Homo sapiens SLC13A2, Solute carrier family 13 member 2

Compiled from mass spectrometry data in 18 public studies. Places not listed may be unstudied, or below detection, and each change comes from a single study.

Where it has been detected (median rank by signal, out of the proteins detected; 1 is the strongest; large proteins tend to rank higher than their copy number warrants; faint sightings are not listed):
  NT2-D1 cells [no. 1700 of 4800 (1 study)]
  jejunal enterocytes [no. 1900 of 6200 (1 study)]
  kidney cortex [no. 1900 of 4600 (2 studies, 1900 to 2000)]
  urine [no. 1500 of 2400 (2 studies, 1200 to 1800)]
  tear fluid [no. 1500 of 2400 (3 studies, 620 to 1600)]
  kidney [no. 2100 of 4200 (4 studies, 1600 to 3700)]
  jejunal mucosa [no. 2700 of 6400 (1 study)]
  kidney tubulointerstitium [no. 3500 of 6800 (1 study)]

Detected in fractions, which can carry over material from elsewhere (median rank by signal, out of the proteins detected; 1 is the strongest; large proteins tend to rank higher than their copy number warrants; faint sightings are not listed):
  amniotic fluid, extracellular vesicles [no. 560 of 3400 (3 studies, 220 to 1400)]

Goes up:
  term vs second trimester gestation, in extracellular vesicles isolated from human amniotic fluid: 2.9-fold (n=6)
  basal-out suspension culture vs Matrigel culture, both in differentiation medium for 6 days, in human jejunal enteroids derived from adult stem cells: quantified only in Basal-out enteroids (n=4)
  apical-out suspension culture vs Matrigel culture, both in differentiation medium for 6 days, in human jejunal enteroids derived from adult stem cells: quantified only in Apical-out enteroids (n=4)

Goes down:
  chromophobe renal cell carcinoma tumour vs adjacent healthy kidney tissue, in adjacent non-tumour kidney tissue from patients with chromophobe renal cell carcinoma: quantified only in healthy kidney (n=10)